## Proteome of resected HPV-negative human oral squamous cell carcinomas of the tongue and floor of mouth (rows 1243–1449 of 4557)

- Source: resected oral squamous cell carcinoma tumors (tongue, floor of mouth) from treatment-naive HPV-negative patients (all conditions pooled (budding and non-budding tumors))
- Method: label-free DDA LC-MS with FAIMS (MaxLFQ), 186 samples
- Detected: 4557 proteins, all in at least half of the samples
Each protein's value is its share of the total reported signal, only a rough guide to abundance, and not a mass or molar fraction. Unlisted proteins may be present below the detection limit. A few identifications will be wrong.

1243. MAT2B, Methionine adenosyltransferase 2 subunit beta [Q9NZL9]  89 ppm
1244. ACTR1A, Alpha-centractin [P61163]  89 ppm
1245. VMA22, Vacuolar ATPase assembly protein VMA22 [Q96NT0]  89 ppm, seen in 136 of 186
1246. MAP2K1, Dual specificity mitogen-activated protein kinase kinase 1 [Q02750]  89 ppm
1247. DHRS7, Dehydrogenase/reductase SDR family member 7 [Q9Y394]  89 ppm
1248. RHOG, Rho-related GTP-binding protein RhoG [P84095]  89 ppm
1249. IGHV6-1, Immunoglobulin heavy variable 6-1 [A0A0B4J1U7]  89 ppm
1250. WASF2, Actin-binding protein WASF2 [Q9Y6W5]  88 ppm
1251. PRPF8, Pre-mRNA-processing-splicing factor 8 [Q6P2Q9]  88 ppm
1252. MPZ, Myelin protein P0 [P25189]  88 ppm, seen in 144 of 186
1253. KRT24, Keratin, type I cytoskeletal 24 [Q2M2I5]  88 ppm, seen in 98 of 186
1254. CTNNB1, Catenin beta-1 [P35222]  88 ppm
1255. LRRC47, Leucine-rich repeat-containing protein 47 [Q8N1G4]  88 ppm
1256. CAPRIN1, Caprin-1 [Q14444]  88 ppm
1257. BZW1, eIF5-mimic protein 2 [Q7L1Q6]  88 ppm
1258. GNAI3, Guanine nucleotide-binding protein G(i) subunit alpha-3 [P08754]  88 ppm
1259. HMGB3, High mobility group protein B3 [O15347]  88 ppm, seen in 184 of 186
1260. CTSS, Cathepsin S [P25774]  88 ppm
1261. CTSC, Dipeptidyl peptidase 1 [P53634]  88 ppm, seen in 185 of 186
1262. PCK2, Phosphoenolpyruvate carboxykinase [GTP], mitochondrial [Q16822]  88 ppm
1263. RBM12, RNA-binding protein 12 [Q9NTZ6]  88 ppm, seen in 185 of 186
1264. NDUFS1, NADH-ubiquinone oxidoreductase 75 kDa subunit, mitochondrial [P28331]  87 ppm
1265. TOLLIP, Toll-interacting protein [Q9H0E2]  87 ppm, seen in 185 of 186
1266. EIF4A3, Eukaryotic initiation factor 4A-III [P38919]  87 ppm
1267. COX6C, Cytochrome c oxidase subunit 6C [P09669]  87 ppm
1268. NQO1, NAD(P)H dehydrogenase [quinone] 1 [P15559]  87 ppm, seen in 171 of 186
1269. STAT3, Signal transducer and activator of transcription 3 [P40763]  87 ppm
1270. GTF2I, General transcription factor II-I [P78347]  87 ppm
1271. RNPEP, Aminopeptidase B [Q9H4A4]  87 ppm
1272. SERPINB9, Serpin B9 [P50453]  87 ppm
1273. MCM5, DNA replication licensing factor MCM5 [P33992]  87 ppm, seen in 185 of 186
1274. MYO1B, Unconventional myosin-Ib [O43795]  87 ppm
1275. PTPN6, Tyrosine-protein phosphatase non-receptor type 6 [P29350]  86 ppm, seen in 185 of 186
1276. RAD23B, UV excision repair protein RAD23 homolog B [P54727]  86 ppm
1277. SULT2B1, Sulfotransferase 2B1 [O00204]  86 ppm, seen in 163 of 186
1278. MARS1, Methionine--tRNA ligase, cytoplasmic [P56192]  86 ppm
1279. TMED9, Transmembrane emp24 domain-containing protein 9 [Q9BVK6]  86 ppm
1280. NIPSNAP1, Protein NipSnap homolog 1 [Q9BPW8]  86 ppm
1281. UQCRB, Cytochrome b-c1 complex subunit 7 [P14927]  86 ppm
1282. PRPS2, Ribose-phosphate pyrophosphokinase 2 [P11908]  86 ppm
1283. NUDT21, Cleavage and polyadenylation specificity factor subunit 5 [O43809]  86 ppm
1284. SNX1, Sorting nexin-1 [Q13596]  86 ppm
1285. NPTN, Neuroplastin [Q9Y639]  86 ppm
1286. PABPC4, Polyadenylate-binding protein 4 [Q13310]  86 ppm
1287. PITPNB, Phosphatidylinositol transfer protein beta isoform [P48739]  85 ppm
1288. DYNLRB1, Dynein light chain roadblock-type 1 [Q9NP97]  85 ppm, seen in 185 of 186
1289. BTF3, Transcription factor BTF3 [P20290]  85 ppm
1290. IGF2BP2, Insulin-like growth factor 2 mRNA-binding protein 2 [Q9Y6M1]  85 ppm, seen in 172 of 186
1291. ADD1, Alpha-adducin [P35611]  85 ppm
1292. IARS1, Isoleucine--tRNA ligase, cytoplasmic [P41252]  85 ppm
1293. VCAM1, Vascular cell adhesion protein 1 [P19320]  85 ppm, seen in 126 of 186
1294. TMT1A, Thiol S-methyltransferase TMT1A [Q9H8H3]  85 ppm, seen in 182 of 186
1295. CIRBP, Cold-inducible RNA-binding protein [Q14011]  85 ppm, seen in 185 of 186
1296. ATP5F1E, ATP synthase F(1) complex subunit epsilon, mitochondrial [P56381]  85 ppm
1297. NSUN2, RNA cytosine C(5)-methyltransferase NSUN2 [Q08J23]  85 ppm
1298. PYCARD, Apoptosis-associated speck-like protein containing a CARD [Q9ULZ3]  85 ppm
1299. PPM1A, Protein phosphatase 1A [P35813]  85 ppm
1300. WBP11, WW domain-binding protein 11 [Q9Y2W2]  84 ppm
1301. MYO1F, Unconventional myosin-If [O00160]  84 ppm, seen in 183 of 186
1302. ANK1, Ankyrin-1 [P16157]  84 ppm, seen in 180 of 186
1303. ATP5ME, ATP synthase F(0) complex subunit e, mitochondrial [P56385]  84 ppm, seen in 181 of 186
1304. PSMB6, Proteasome subunit beta type-6 [P28072]  84 ppm, seen in 185 of 186
1305. TARDBP, TAR DNA-binding protein 43 [Q13148]  84 ppm
1306. ACAA2, 3-ketoacyl-CoA thiolase, mitochondrial [P42765]  84 ppm
1307. SNRPA1, U2 small nuclear ribonucleoprotein A' [P09661]  84 ppm
1308. MTCH2, Mitochondrial carrier homolog 2 [Q9Y6C9]  84 ppm
1309. VTA1, Vacuolar protein sorting-associated protein VTA1 homolog [Q9NP79]  84 ppm
1310. UBE2D3, Ubiquitin-conjugating enzyme E2 D3 [P61077]  84 ppm, seen in 185 of 186
1311. XRN2, 5'-3' exoribonuclease 2 [Q9H0D6]  83 ppm
1312. DNM1L, Dynamin-1-like protein [O00429]  83 ppm
1313. PKN1, Serine/threonine-protein kinase N1 [Q16512]  83 ppm, seen in 184 of 186
1314. MCM3, DNA replication licensing factor MCM3 [P25205]  83 ppm
1315. SLC25A4, ADP/ATP translocase 1 [P12235]  83 ppm, seen in 176 of 186
1316. GCN1, Stalled ribosome sensor GCN1 [Q92616]  83 ppm
1317. MMP9, Matrix metalloproteinase-9 [P14780]  83 ppm, seen in 179 of 186
1318. KRT34, Keratin, type I cuticular Ha4 [O76011]  83 ppm, seen in 160 of 186
1319. SUMO1, Small ubiquitin-related modifier 1 [P63165]  83 ppm, seen in 185 of 186
1320. NDUFV2, NADH dehydrogenase [ubiquinone] flavoprotein 2, mitochondrial [P19404]  83 ppm
1321. CD14, Monocyte differentiation antigen CD14 [P08571]  83 ppm, seen in 185 of 186
1322. ARPC5L, Actin-related protein 2/3 complex subunit 5-like protein [Q9BPX5]  83 ppm, seen in 172 of 186
1323. CTSZ, Cathepsin Z [Q9UBR2]  83 ppm, seen in 185 of 186
1324. EIF5B, Eukaryotic translation initiation factor 5B [O60841]  83 ppm
1325. HSPB8, Heat shock protein beta-8 [Q9UJY1]  83 ppm, seen in 176 of 186
1326. UFM1, Ubiquitin-fold modifier 1 [P61960]  83 ppm
1327. PLOD1, Procollagen-lysine,2-oxoglutarate 5-dioxygenase 1 [Q02809]  82 ppm, seen in 174 of 186
1328. TWF1, Twinfilin-1 [Q12792]  82 ppm
1329. SH3KBP1, SH3 domain-containing kinase-binding protein 1 [Q96B97]  82 ppm, seen in 184 of 186
1330. TGM1, Protein-glutamine gamma-glutamyltransferase K [P22735]  82 ppm, seen in 165 of 186
1331. PAFAH1B3, Platelet-activating factor acetylhydrolase IB subunit alpha1 [Q15102]  82 ppm
1332. AHSG, Alpha-2-HS-glycoprotein [P02765]  82 ppm
1333. SCAMP2, Secretory carrier-associated membrane protein 2 [O15127]  82 ppm
1334. LMO7, LIM domain only protein 7 [Q8WWI1]  82 ppm, seen in 185 of 186
1335. RPIA, Ribose-5-phosphate isomerase [P49247]  82 ppm, seen in 162 of 186
1336. SUPT16H, FACT complex subunit SPT16 [Q9Y5B9]  82 ppm
1337. MTAP, S-methyl-5'-thioadenosine phosphorylase [Q13126]  82 ppm
1338. CAMK2D, Calcium/calmodulin-dependent protein kinase type II subunit delta [Q13557]  82 ppm
1339. SQSTM1, Sequestosome-1 [Q13501]  82 ppm
1340. PPP1R18, Phostensin [Q6NYC8]  82 ppm, seen in 182 of 186
1341. SACM1L, Phosphatidylinositol-3-phosphatase SAC1 [Q9NTJ5]  81 ppm
1342. GIT1, ARF GTPase-activating protein GIT1 [Q9Y2X7]  81 ppm, seen in 183 of 186
1343. API5, Apoptosis inhibitor 5 [Q9BZZ5]  81 ppm, seen in 185 of 186
1344. JPT1, Jupiter microtubule associated homolog 1 [Q9UK76]  81 ppm, seen in 185 of 186
1345. VWA5A, von Willebrand factor A domain-containing protein 5A [O00534]  81 ppm, seen in 178 of 186
1346. CZIB, CXXC motif containing zinc binding protein [Q9NWV4]  81 ppm
1347. CPT1A, Carnitine O-palmitoyltransferase 1, liver isoform [P50416]  81 ppm
1348. CD163, Scavenger receptor cysteine-rich type 1 protein M130 [Q86VB7]  81 ppm
1349. IGBP1, Immunoglobulin-binding protein 1 [P78318]  81 ppm
1350. BUB3, Mitotic checkpoint protein BUB3 [O43684]  81 ppm
1351. GC, Vitamin D-binding protein [P02774]  81 ppm
1352. SSBP1, Single-stranded DNA-binding protein, mitochondrial [Q04837]  81 ppm
1353. ATP5MG, ATP synthase F(0) complex subunit g, mitochondrial [O75964]  81 ppm
1354. IPO4, Importin-4 [Q8TEX9]  81 ppm, seen in 175 of 186
1355. BPGM, Bisphosphoglycerate mutase [P07738]  81 ppm
1356. APOE, Apolipoprotein E [P02649]  81 ppm
1357. RCC1, Regulator of chromosome condensation [P18754]  80 ppm
1358. ATAD3A, ATPase family AAA domain-containing protein 3A [Q9NVI7]  80 ppm
1359. NIPSNAP2, Protein NipSnap homolog 2 [O75323]  80 ppm, seen in 181 of 186
1360. FLII, Protein flightless-1 homolog [Q13045]  80 ppm
1361. VPS26A, Vacuolar protein sorting-associated protein 26A [O75436]  80 ppm
1362. DYSF, Dysferlin [O75923]  80 ppm, seen in 183 of 186
1363. PSMB2, Proteasome subunit beta type-2 [P49721]  80 ppm
1364. BLMH, Bleomycin hydrolase [Q13867]  80 ppm, seen in 184 of 186
1365. RBP1, Retinol-binding protein 1 [P09455]  80 ppm, seen in 173 of 186
1366. APEH, Acylamino-acid-releasing enzyme [P13798]  80 ppm
1367. DRG1, Developmentally-regulated GTP-binding protein 1 [Q9Y295]  80 ppm
1368. BPI, Bactericidal permeability-increasing protein [P17213]  80 ppm, seen in 133 of 186
1369. ATP5F1D, ATP synthase F(1) complex subunit delta, mitochondrial [P30049]  80 ppm
1370. UFD1, Ubiquitin recognition factor in ER-associated degradation protein 1 [Q92890]  80 ppm, seen in 184 of 186
1371. ACADM, Medium-chain specific acyl-CoA dehydrogenase, mitochondrial [P11310]  80 ppm
1372. POR, NADPH--cytochrome P450 reductase [P16435]  79 ppm
1373. RER1, Protein RER1 [O15258]  79 ppm
1374. EPB41L2, Band 4.1-like protein 2 [O43491]  79 ppm
1375. SMARCA5, SWI/SNF-related matrix-associated actin-dependent regulator of chromatin subfamily A member 5 [O60264]  79 ppm
1376. TM9SF2, Transmembrane 9 superfamily member 2 [Q99805]  79 ppm
1377. SH3PXD2B, SH3 and PX domain-containing protein 2B [A1X283]  79 ppm, seen in 181 of 186
1378. TRIM25, E3 ubiquitin/ISG15 ligase TRIM25 [Q14258]  79 ppm
1379. EEA1, Early endosome antigen 1 [Q15075]  79 ppm
1380. UBTF, Nucleolar transcription factor 1 [P17480]  79 ppm
1381. STT3B, Dolichyl-diphosphooligosaccharide--protein glycosyltransferase subunit STT3B [Q8TCJ2]  79 ppm
1382. TMEM205, Transmembrane protein 205 [Q6UW68]  79 ppm
1383. PSMD5, 26S proteasome non-ATPase regulatory subunit 5 [Q16401]  79 ppm
1384. PPP1R13L, RelA-associated inhibitor [Q8WUF5]  79 ppm, seen in 184 of 186
1385. FAHD1, Oxaloacetate tautomerase FAHD1, mitochondrial [Q6P587]  79 ppm
1386. AKR1B1, Aldo-keto reductase family 1 member B1 [P15121]  78 ppm
1387. METAP2, Methionine aminopeptidase 2 [P50579]  78 ppm
1388. MYO1D, Unconventional myosin-Id [O94832]  78 ppm
1389. GSPT1, Eukaryotic peptide chain release factor GTP-binding subunit ERF3A [P15170]  78 ppm
1390. SUN2, SUN domain-containing protein 2 [Q9UH99]  78 ppm
1391. CTHRC1, Collagen triple helix repeat-containing protein 1 [Q96CG8]  78 ppm, seen in 161 of 186
1392. PUF60, Poly(U)-binding-splicing factor PUF60 [Q9UHX1]  78 ppm
1393. SRRT, Serrate RNA effector molecule homolog [Q9BXP5]  78 ppm
1394. NNMT, Nicotinamide N-methyltransferase [P40261]  77 ppm, seen in 174 of 186
1395. PCMT1, Protein-L-isoaspartate(D-aspartate) O-methyltransferase [P22061]  77 ppm
1396. SNRPB2, U2 small nuclear ribonucleoprotein B'' [P08579]  77 ppm
1397. PON1, Serum paraoxonase/arylesterase 1 [P27169]  77 ppm, seen in 171 of 186
1398. IMMT, MICOS complex subunit MIC60 [Q16891]  77 ppm
1399. TMEM201, Transmembrane protein 201 [Q5SNT2]  77 ppm, seen in 174 of 186
1400. ACTL6A, Actin-like protein 6A [O96019]  77 ppm, seen in 185 of 186
1401. ASS1, Argininosuccinate synthase [P00966]  77 ppm, seen in 181 of 186
1402. DAZAP1, DAZ-associated protein 1 [Q96EP5]  77 ppm
1403. GDI1, Rab GDP dissociation inhibitor alpha [P31150]  77 ppm
1404. SAFB, Scaffold attachment factor B1 [Q15424]  77 ppm
1405. DYNC1LI2, Cytoplasmic dynein 1 light intermediate chain 2 [O43237]  77 ppm
1406. MAP1S, Microtubule-associated protein 1S [Q66K74]  77 ppm
1407. ADH7, All-trans-retinol dehydrogenase [NAD(+)] ADH7 [P40394]  77 ppm, seen in 147 of 186
1408. TAP1, Antigen peptide transporter 1 [Q03518]  76 ppm, seen in 185 of 186
1409. SCRN1, Secernin-1 [Q12765]  76 ppm
1410. EXOSC3, Exosome complex component RRP40 [Q9NQT5]  76 ppm, seen in 178 of 186
1411. PHGDH, D-3-phosphoglycerate dehydrogenase [O43175]  76 ppm, seen in 185 of 186
1412. PRXL2A, Peroxiredoxin-like 2A [Q9BRX8]  76 ppm
1413. OPA1, Dynamin-like GTPase OPA1, mitochondrial [O60313]  76 ppm
1414. SH3BGRL, Adapter SH3BGRL [O75368]  76 ppm
1415. KRT73, Keratin, type II cytoskeletal 73 [Q86Y46]  76 ppm, seen in 173 of 186
1416. DDRGK1, DDRGK domain-containing protein 1 [Q96HY6]  76 ppm
1417. TAF15, TATA-binding protein-associated factor 2N [Q92804]  76 ppm
1418. PC, Pyruvate carboxylase, mitochondrial [P11498]  76 ppm
1419. SSRP1, FACT complex subunit SSRP1 [Q08945]  76 ppm
1420. XPO1, Exportin-1 [O14980]  76 ppm
1421. DKC1, H/ACA ribonucleoprotein complex subunit DKC1 [O60832]  75 ppm
1422. PRAF2, PRA1 family protein 2 [O60831]  75 ppm, seen in 170 of 186
1423. ME2, NAD-dependent malic enzyme, mitochondrial [P23368]  75 ppm
1424. LRRFIP1, Leucine-rich repeat flightless-interacting protein 1 [Q32MZ4]  75 ppm, seen in 185 of 186
1425. TECR, Very-long-chain enoyl-CoA reductase [Q9NZ01]  75 ppm, seen in 180 of 186
1426. CST3, Cystatin-C [P01034]  75 ppm
1427. SRP9, Signal recognition particle 9 kDa protein [P49458]  75 ppm
1428. PRKRA, Interferon-inducible double-stranded RNA-dependent protein kinase activator A [O75569]  75 ppm
1429. BCAM, Basal cell adhesion molecule [P50895]  75 ppm, seen in 185 of 186
1430. GNA13, Guanine nucleotide-binding protein subunit alpha-13 [Q14344]  75 ppm
1431. RANGAP1, Ran GTPase-activating protein 1 [P46060]  75 ppm
1432. MCM7, DNA replication licensing factor MCM7 [P33993]  75 ppm, seen in 184 of 186
1433. LUC7L2, Putative RNA-binding protein Luc7-like 2 [Q9Y383]  74 ppm
1434. GLRX3, Glutaredoxin-3 [O76003]  74 ppm
1435. DUSP3, Dual specificity protein phosphatase 3 [P51452]  74 ppm
1436. GPD2, Glycerol-3-phosphate dehydrogenase, mitochondrial [P43304]  74 ppm
1437. SERPINF2, Alpha-2-antiplasmin [P08697]  74 ppm, seen in 170 of 186
1438. GFPT1, Glutamine--fructose-6-phosphate aminotransferase [isomerizing] 1 [Q06210]  74 ppm
1439. RPRD1B, Regulation of nuclear pre-mRNA domain-containing protein 1B [Q9NQG5]  74 ppm
1440. COMT, Catechol O-methyltransferase [P21964]  74 ppm
1441. SEC24C, Protein transport protein Sec24C [P53992]  74 ppm
1442. TFG, Protein TFG [Q92734]  74 ppm
1443. CHCHD3, MICOS complex subunit MIC19 [Q9NX63]  74 ppm
1444. C1R, Complement C1r subcomponent [P00736]  74 ppm
1445. KGD4, Alpha-ketoglutarate dehydrogenase component 4 [P82909]  73 ppm
1446. MAPK3, Mitogen-activated protein kinase 3 [P27361]  73 ppm
1447. NFKB2, Nuclear factor NF-kappa-B p100 subunit [Q00653]  73 ppm, seen in 170 of 186
1448. LRPAP1, Alpha-2-macroglobulin receptor-associated protein [P30533]  73 ppm
1449. RASAL1, RasGAP-activating-like protein 1 [O95294]  73 ppm, seen in 105 of 186